# VASP (Vasodilator stimulated phosphoprotein) in Felis catus

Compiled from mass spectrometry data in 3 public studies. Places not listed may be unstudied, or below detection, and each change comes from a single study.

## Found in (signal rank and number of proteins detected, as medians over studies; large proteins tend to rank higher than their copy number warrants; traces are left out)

connective tissue [#800 of 1800 (1 study)]
renal medulla [#1100 of 2400 (1 study)]
blood serum [#960 of 1600 (1 study)]
renal cortex [#1400 of 2600 (1 study)]